Probable nucleoporin Nup54 (Nup54) in Drosophila melanogaster [Q9V6B9]

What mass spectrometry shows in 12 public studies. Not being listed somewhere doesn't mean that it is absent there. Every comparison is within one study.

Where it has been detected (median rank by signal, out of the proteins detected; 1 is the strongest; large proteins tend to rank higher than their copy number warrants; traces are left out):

preblastoderm embryo extract [#1000 of 2500 (1 study)]
larva [#1800 of 5000 (1 study)]
prepupa [#2100 of 6900 (1 study)]
S2R+ cells [#1900 of 4200 (1 study)]
head [#2500 of 5300 (3 studies, 2400 to 2900)]
testis [#3800 of 5700 (1 study)]

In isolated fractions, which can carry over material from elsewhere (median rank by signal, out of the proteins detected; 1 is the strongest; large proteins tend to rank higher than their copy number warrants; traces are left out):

embryo, nucleus [#270 of 3600 (1 study)]
embryo, nuclear matrix [#350 of 1300 (1 study)]
Kc167 cells, nucleus [#620 of 3600 (1 study)]
L2-4 cells, final pellet [#740 of 3300 (1 study)]
L2-4 cells, soluble nuclear extract [#850 of 3800 (1 study)]
L2-4 cells, chromatin [#940 of 3400 (1 study)]

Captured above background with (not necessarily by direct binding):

TurboID-Cmb vs control lacking Cmb, in streptavidin pull-downs of the detergent-insoluble fraction from Drosophila S2 cells: quantified only in TurboID-Cmb (n=3)